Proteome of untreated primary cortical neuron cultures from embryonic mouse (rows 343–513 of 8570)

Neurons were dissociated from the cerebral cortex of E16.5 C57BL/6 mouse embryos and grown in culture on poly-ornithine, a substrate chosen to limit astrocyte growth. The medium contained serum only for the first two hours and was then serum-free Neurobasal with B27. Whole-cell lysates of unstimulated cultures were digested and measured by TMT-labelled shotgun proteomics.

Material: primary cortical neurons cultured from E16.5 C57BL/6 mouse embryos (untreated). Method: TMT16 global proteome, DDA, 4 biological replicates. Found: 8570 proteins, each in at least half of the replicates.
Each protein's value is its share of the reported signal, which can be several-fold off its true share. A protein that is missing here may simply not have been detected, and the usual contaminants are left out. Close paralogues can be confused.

{"Gene": "Gls", "Description": "Glutaminase kidney isoform, mitochondrial", "Amount (%)": 0.048}
{"Gene": "Mical3", "Description": "[F-actin]-monooxygenase MICAL3", "Amount (%)": 0.048}
{"Gene": "Rb1cc1", "Description": "RB1-inducible coiled-coil protein 1", "Amount (%)": 0.048}
{"Gene": "H2bc18", "Description": "Histone H2B type 2-B", "Amount (%)": 0.048}
{"Gene": "Prrc2a", "Description": "Protein PRRC2A", "Amount (%)": 0.048}
{"Gene": "Aldh2", "Description": "Aldehyde dehydrogenase, mitochondrial", "Amount (%)": 0.048}
{"Gene": "Dnmt3a", "Description": "DNA (cytosine-5)-methyltransferase 3A", "Amount (%)": 0.048}
{"Gene": "Cct6a", "Description": "T-complex protein 1 subunit zeta", "Amount (%)": 0.048}
{"Gene": "Hnrnpc", "Description": "Heterogeneous nuclear ribonucleoproteins C1/C2", "Amount (%)": 0.047}
{"Gene": "Psd3", "Description": "PH and SEC7 domain-containing protein 3", "Amount (%)": 0.047}
{"Gene": "Lmna", "Description": "Prelamin-A/C", "Amount (%)": 0.047}
{"Gene": "Eif4b", "Description": "Eukaryotic translation initiation factor 4B", "Amount (%)": 0.047}
{"Gene": "Map4", "Description": "Microtubule-associated protein 4", "Amount (%)": 0.047}
{"Gene": "Parp1", "Description": "Poly [ADP-ribose] polymerase 1", "Amount (%)": 0.047}
{"Gene": "Ccar1", "Description": "Cell division cycle and apoptosis regulator protein 1", "Amount (%)": 0.047}
{"Gene": "Safb", "Description": "Scaffold attachment factor B1", "Amount (%)": 0.047}
{"Gene": "Afg3l2", "Description": "Mitochondrial inner membrane m-AAA protease component AFG3L2", "Amount (%)": 0.047}
{"Gene": "Scrn1", "Description": "Secernin-1", "Amount (%)": 0.047}
{"Gene": "G3bp2", "Description": "Ras GTPase-activating protein-binding protein 2", "Amount (%)": 0.047}
{"Gene": "Ckmt1", "Description": "Creatine kinase U-type, mitochondrial", "Amount (%)": 0.047}
{"Gene": "Uggt1", "Description": "UDP-glucose:glycoprotein glucosyltransferase 1", "Amount (%)": 0.047}
{"Gene": "Prdx1", "Description": "Peroxiredoxin-1", "Amount (%)": 0.047}
{"Gene": "Mprip", "Description": "Myosin phosphatase Rho-interacting protein", "Amount (%)": 0.046}
{"Gene": "Copb1", "Description": "Coatomer subunit beta", "Amount (%)": 0.046}
{"Gene": "Chd4", "Description": "Chromodomain-helicase-DNA-binding protein 4", "Amount (%)": 0.046}
{"Gene": "Pygb", "Description": "Glycogen phosphorylase, brain form", "Amount (%)": 0.046}
{"Gene": "Ppib", "Description": "Peptidyl-prolyl cis-trans isomerase B", "Amount (%)": 0.046}
{"Gene": "Ldha", "Description": "L-lactate dehydrogenase A chain", "Amount (%)": 0.046}
{"Gene": "Fubp1", "Description": "Far upstream element-binding protein 1", "Amount (%)": 0.046}
{"Gene": "Psap", "Description": "Prosaposin", "Amount (%)": 0.045}
{"Gene": "Msn", "Description": "Moesin", "Amount (%)": 0.045}
{"Gene": "Amph", "Description": "Amphiphysin", "Amount (%)": 0.045}
{"Gene": "Cyc1", "Description": "Cytochrome c1, heme protein, mitochondrial", "Amount (%)": 0.045}
{"Gene": "Prkar2b", "Description": "cAMP-dependent protein kinase type II-beta regulatory subunit", "Amount (%)": 0.045}
{"Gene": "Usp14", "Description": "Ubiquitin carboxyl-terminal hydrolase 14", "Amount (%)": 0.045}
{"Gene": "Hip1", "Description": "Huntingtin-interacting protein 1", "Amount (%)": 0.045}
{"Gene": "Aldh5a1", "Description": "Succinate-semialdehyde dehydrogenase, mitochondrial", "Amount (%)": 0.045}
{"Gene": "Cask", "Description": "Peripheral plasma membrane protein CASK", "Amount (%)": 0.045}
{"Gene": "Psmd6", "Description": "26S proteasome non-ATPase regulatory subunit 6", "Amount (%)": 0.045}
{"Gene": "Pabpc4", "Description": "Polyadenylate-binding protein", "Amount (%)": 0.045}
{"Gene": "Negr1", "Description": "Neuronal growth regulator 1", "Amount (%)": 0.044}
{"Gene": "Celf2", "Description": "CUGBP Elav-like family member 2", "Amount (%)": 0.044}
{"Gene": "Kif2a", "Description": "Kinesin-like protein KIF2A", "Amount (%)": 0.044}
{"Gene": "Kif1a", "Description": "Kinesin-like protein KIF1A", "Amount (%)": 0.044}
{"Gene": "Septin3", "Description": "Neuronal-specific septin-3", "Amount (%)": 0.044}
{"Gene": "Stx1b", "Description": "Syntaxin-1B", "Amount (%)": 0.044}
{"Gene": "Prdx6", "Description": "Peroxiredoxin-6", "Amount (%)": 0.044}
{"Gene": "Pdcd6ip", "Description": "Programmed cell death 6-interacting protein", "Amount (%)": 0.044}
{"Gene": "Nasp", "Description": "Nuclear autoantigenic sperm protein", "Amount (%)": 0.044}
{"Gene": "Phb2", "Description": "Prohibitin-2", "Amount (%)": 0.044}
{"Gene": "Map2k1", "Description": "Dual specificity mitogen-activated protein kinase kinase 1", "Amount (%)": 0.044}
{"Gene": "Basp1", "Description": "Brain acid soluble protein 1", "Amount (%)": 0.044}
{"Gene": "Rps25", "Description": "Small ribosomal subunit protein eS25", "Amount (%)": 0.044}
{"Gene": "Dctn2", "Description": "Dynactin subunit 2", "Amount (%)": 0.044}
{"Gene": "Tcerg1", "Description": "Transcription elongation regulator 1", "Amount (%)": 0.044}
{"Gene": "Acot7", "Description": "Cytosolic acyl coenzyme A thioester hydrolase", "Amount (%)": 0.043}
{"Gene": "Dpysl4", "Description": "Dihydropyrimidinase-related protein 4", "Amount (%)": 0.043}
{"Gene": "Dld", "Description": "Dihydrolipoyl dehydrogenase, mitochondrial", "Amount (%)": 0.043}
{"Gene": "Ahnak", "Description": "AHNAK nucleoprotein", "Amount (%)": 0.043}
{"Gene": "Trim2", "Description": "Tripartite motif-containing protein 2", "Amount (%)": 0.043}
{"Gene": "Mars1", "Description": "Methionine--tRNA ligase, cytoplasmic", "Amount (%)": 0.043}
{"Gene": "Hnrnpa1", "Description": "Heterogeneous nuclear ribonucleoprotein A1", "Amount (%)": 0.043}
{"Gene": "Atad3a", "Description": "ATPase family AAA domain-containing protein 3A", "Amount (%)": 0.043}
{"Gene": "Gstp1/Gstp2", "Description": "Glutathione S-transferase P 1", "Amount (%)": 0.043}
{"Gene": "Ubtf", "Description": "Nucleolar transcription factor 1", "Amount (%)": 0.043}
{"Gene": "Ncam2", "Description": "Neural cell adhesion molecule 2", "Amount (%)": 0.043}
{"Gene": "Rps10", "Description": "", "Amount (%)": 0.043}
{"Gene": "Robo2", "Description": "Roundabout homolog 2", "Amount (%)": 0.043}
{"Gene": "Tmsb10", "Description": "Thymosin beta-10", "Amount (%)": 0.043}
{"Gene": "Sltm", "Description": "SAFB-like transcription modulator", "Amount (%)": 0.043}
{"Gene": "Rps6", "Description": "Small ribosomal subunit protein eS6", "Amount (%)": 0.043}
{"Gene": "Aimp1", "Description": "Aminoacyl tRNA synthase complex-interacting multifunctional protein 1", "Amount (%)": 0.043}
{"Gene": "Smarca4", "Description": "SWI/SNF-related matrix-associated actin-dependent regulator of chromatin subfamily A member 4", "Amount (%)": 0.043}
{"Gene": "Coro1a", "Description": "Coronin-1A", "Amount (%)": 0.043}
{"Gene": "Tp53bp1", "Description": "TP53-binding protein 1", "Amount (%)": 0.042}
{"Gene": "Atp5pd", "Description": "ATP synthase peripheral stalk subunit d, mitochondrial", "Amount (%)": 0.042}
{"Gene": "Gpd2", "Description": "Glycerol-3-phosphate dehydrogenase, mitochondrial", "Amount (%)": 0.042}
{"Gene": "Sh3gl1", "Description": "Endophilin-A2", "Amount (%)": 0.042}
{"Gene": "Napg", "Description": "Gamma-soluble NSF attachment protein", "Amount (%)": 0.042}
{"Gene": "Rad23b", "Description": "UV excision repair protein RAD23 homolog B", "Amount (%)": 0.042}
{"Gene": "Prep", "Description": "Prolyl endopeptidase", "Amount (%)": 0.042}
{"Gene": "Gatd3", "Description": "Glutamine amidotransferase-like class 1 domain-containing protein 3, mitochondrial", "Amount (%)": 0.042}
{"Gene": "Ddx3x/D1Pas1", "Description": "ATP-dependent RNA helicase DDX3X", "Amount (%)": 0.042}
{"Gene": "Kalrn", "Description": "Kalirin", "Amount (%)": 0.042}
{"Gene": "Rtn3", "Description": "Reticulon-3", "Amount (%)": 0.042}
{"Gene": "Tcp1", "Description": "T-complex protein 1 subunit alpha", "Amount (%)": 0.042}
{"Gene": "Iars1", "Description": "Isoleucine--tRNA ligase, cytoplasmic", "Amount (%)": 0.042}
{"Gene": "Cplx1", "Description": "Complexin-1", "Amount (%)": 0.042}
{"Gene": "Ppid", "Description": "Peptidyl-prolyl cis-trans isomerase D", "Amount (%)": 0.042}
{"Gene": "Dync1i1", "Description": "Cytoplasmic dynein 1 intermediate chain 1", "Amount (%)": 0.042}
{"Gene": "Znf638", "Description": "Zinc finger protein 638", "Amount (%)": 0.042}
{"Gene": "Ptpn23", "Description": "Tyrosine-protein phosphatase non-receptor type 23", "Amount (%)": 0.042}
{"Gene": "Sdha", "Description": "Succinate dehydrogenase [ubiquinone] flavoprotein subunit, mitochondrial", "Amount (%)": 0.042}
{"Gene": "Uso1", "Description": "General vesicular transport factor p115", "Amount (%)": 0.042}
{"Gene": "Strbp", "Description": "Spermatid perinuclear RNA-binding protein", "Amount (%)": 0.042}
{"Gene": "Farp1", "Description": "FERM, ARHGEF and pleckstrin domain-containing protein 1", "Amount (%)": 0.042}
{"Gene": "Rpl23", "Description": "Large ribosomal subunit protein uL14", "Amount (%)": 0.042}
{"Gene": "Eef1g", "Description": "Elongation factor 1-gamma", "Amount (%)": 0.042}
{"Gene": "Ppp2r5d", "Description": "Serine/threonine-protein phosphatase 2A 56 kDa regulatory subunit", "Amount (%)": 0.041}
{"Gene": "Pfn1", "Description": "Profilin-1", "Amount (%)": 0.041}
{"Gene": "Akap12", "Description": "A-kinase anchor protein 12", "Amount (%)": 0.041}
{"Gene": "Kif3a", "Description": "Kinesin-like protein KIF3A", "Amount (%)": 0.041}
{"Gene": "Dnaja2", "Description": "DnaJ homolog subfamily A member 2", "Amount (%)": 0.041}
{"Gene": "Srsf3", "Description": "Serine/arginine-rich splicing factor 3", "Amount (%)": 0.041}
{"Gene": "Relch", "Description": "RAB11-binding protein RELCH", "Amount (%)": 0.041}
{"Gene": "Marcks", "Description": "Myristoylated alanine-rich C-kinase substrate", "Amount (%)": 0.041}
{"Gene": "Psmc6", "Description": "26S proteasome regulatory subunit 10B", "Amount (%)": 0.041}
{"Gene": "Rbmxl1", "Description": "RNA binding motif protein, X-linked-like-1", "Amount (%)": 0.041}
{"Gene": "Hmgcs1", "Description": "Hydroxymethylglutaryl-CoA synthase, cytoplasmic", "Amount (%)": 0.041}
{"Gene": "Cisd1", "Description": "CDGSH iron-sulfur domain-containing protein 1", "Amount (%)": 0.041}
{"Gene": "Herc2", "Description": "E3 ubiquitin-protein ligase HERC2", "Amount (%)": 0.041}
{"Gene": "Ywhab", "Description": "14-3-3 protein beta/alpha", "Amount (%)": 0.041}
{"Gene": "Mapk8ip3", "Description": "C-Jun-amino-terminal kinase-interacting protein 3", "Amount (%)": 0.041}
{"Gene": "Naa15", "Description": "N-alpha-acetyltransferase 15, NatA auxiliary subunit", "Amount (%)": 0.041}
{"Gene": "Camsap1", "Description": "Calmodulin-regulated spectrin-associated protein 1", "Amount (%)": 0.041}
{"Gene": "Mybbp1a", "Description": "Myb-binding protein 1A", "Amount (%)": 0.041}
{"Gene": "Btbd8", "Description": "BTB/POZ domain-containing protein 8", "Amount (%)": 0.041}
{"Gene": "Vps35", "Description": "Vacuolar protein sorting-associated protein 35", "Amount (%)": 0.041}
{"Gene": "Vdac1", "Description": "Non-selective voltage-gated ion channel VDAC1", "Amount (%)": 0.041}
{"Gene": "Gria2", "Description": "Glutamate receptor 2", "Amount (%)": 0.04}
{"Gene": "Ap2m1", "Description": "AP-2 complex subunit mu", "Amount (%)": 0.04}
{"Gene": "Zfr", "Description": "Zinc finger RNA-binding protein", "Amount (%)": 0.04}
{"Gene": "Lonp1", "Description": "Lon protease homolog, mitochondrial", "Amount (%)": 0.04}
{"Gene": "Ilf3", "Description": "Interleukin enhancer-binding factor 3", "Amount (%)": 0.04}
{"Gene": "Pa2g4", "Description": "Proliferation-associated protein 2G4", "Amount (%)": 0.04}
{"Gene": "Got1", "Description": "Aspartate aminotransferase, cytoplasmic", "Amount (%)": 0.04}
{"Gene": "Rpl10/Rpl10l", "Description": "Large ribosomal subunit protein uL16", "Amount (%)": 0.04}
{"Gene": "Herc1", "Description": "HECT-type E3 ubiquitin transferase", "Amount (%)": 0.04}
{"Gene": "Arpc1a", "Description": "Actin-related protein 2/3 complex subunit 1A", "Amount (%)": 0.04}
{"Gene": "Rars1", "Description": "Arginine--tRNA ligase, cytoplasmic", "Amount (%)": 0.04}
{"Gene": "Sf1", "Description": "Splicing factor 1", "Amount (%)": 0.04}
{"Gene": "Dnaja1", "Description": "DnaJ homolog subfamily A member 1", "Amount (%)": 0.04}
{"Gene": "Rpn1", "Description": "Dolichyl-diphosphooligosaccharide--protein glycosyltransferase subunit 1", "Amount (%)": 0.04}
{"Gene": "Nrcam", "Description": "Neuronal cell adhesion molecule", "Amount (%)": 0.04}
{"Gene": "Napb", "Description": "Beta-soluble NSF attachment protein", "Amount (%)": 0.04}
{"Gene": "Atxn2l", "Description": "Ataxin-2-like protein", "Amount (%)": 0.04}
{"Gene": "Rps13", "Description": "Small ribosomal subunit protein uS15", "Amount (%)": 0.04}
{"Gene": "Birc6", "Description": "Dual E2 ubiquitin-conjugating enzyme/E3 ubiquitin-protein ligase BIRC6", "Amount (%)": 0.04}
{"Gene": "Rps12", "Description": "Small ribosomal subunit protein eS12", "Amount (%)": 0.04}
{"Gene": "Dcx", "Description": "Dcx protein", "Amount (%)": 0.04}
{"Gene": "Macroh2a1", "Description": "Core histone macro-H2A.1", "Amount (%)": 0.04}
{"Gene": "Larp1", "Description": "La-related protein 1", "Amount (%)": 0.04}
{"Gene": "Cul3", "Description": "Cullin-3", "Amount (%)": 0.04}
{"Gene": "Vim", "Description": "Vimentin", "Amount (%)": 0.04}
{"Gene": "Psmc1", "Description": "26S proteasome regulatory subunit 4", "Amount (%)": 0.04}
{"Gene": "Pdap1", "Description": "28 kDa heat- and acid-stable phosphoprotein", "Amount (%)": 0.04}
{"Gene": "Ppp1r21", "Description": "Protein phosphatase 1 regulatory subunit 21", "Amount (%)": 0.039}
{"Gene": "Arfgef3", "Description": "Brefeldin A-inhibited guanine nucleotide-exchange protein 3", "Amount (%)": 0.039}
{"Gene": "Syncrip", "Description": "Heterogeneous nuclear ribonucleoprotein Q", "Amount (%)": 0.039}
{"Gene": "Rpl10a", "Description": "Ribosomal protein", "Amount (%)": 0.039}
{"Gene": "Ppp1r9a", "Description": "Neurabin-1", "Amount (%)": 0.039}
{"Gene": "Chd3", "Description": "Chromodomain helicase DNA binding protein 3", "Amount (%)": 0.039}
{"Gene": "Cnot1", "Description": "CCR4-NOT transcription complex subunit 1", "Amount (%)": 0.039}
{"Gene": "Acat2", "Description": "Acetyl-CoA acetyltransferase, cytosolic", "Amount (%)": 0.039}
{"Gene": "Golga3", "Description": "Golgin subfamily A member 3", "Amount (%)": 0.039}
{"Gene": "Gmps", "Description": "GMP synthase [glutamine-hydrolyzing]", "Amount (%)": 0.039}
{"Gene": "Acaca", "Description": "Acetyl-CoA carboxylase 1", "Amount (%)": 0.039}
{"Gene": "Idh3a", "Description": "Isocitrate dehydrogenase [NAD] subunit alpha, mitochondrial", "Amount (%)": 0.039}
{"Gene": "Bin1", "Description": "Myc box-dependent-interacting protein 1", "Amount (%)": 0.039}
{"Gene": "Neo1", "Description": "Neogenin", "Amount (%)": 0.039}
{"Gene": "Vat1", "Description": "Synaptic vesicle membrane protein VAT-1 homolog", "Amount (%)": 0.039}
{"Gene": "Ddx23", "Description": "Probable ATP-dependent RNA helicase DDX23", "Amount (%)": 0.039}
{"Gene": "Actb", "Description": "Actin, cytoplasmic 1", "Amount (%)": 0.039}
{"Gene": "Srrt", "Description": "Serrate RNA effector molecule homolog", "Amount (%)": 0.039}
{"Gene": "Ddx17", "Description": "Probable ATP-dependent RNA helicase DDX17", "Amount (%)": 0.039}
{"Gene": "Mtor", "Description": "Serine/threonine-protein kinase mTOR", "Amount (%)": 0.039}
{"Gene": "Bcap31", "Description": "B-cell receptor-associated protein 31", "Amount (%)": 0.039}
{"Gene": "Rps15", "Description": "Small ribosomal subunit protein uS19", "Amount (%)": 0.039}
{"Gene": "Eps15l1", "Description": "Epidermal growth factor receptor substrate 15-like 1", "Amount (%)": 0.039}
{"Gene": "Pdhb", "Description": "Pyruvate dehydrogenase E1 component subunit beta, mitochondrial", "Amount (%)": 0.039}
{"Gene": "Calb1", "Description": "Calbindin", "Amount (%)": 0.038}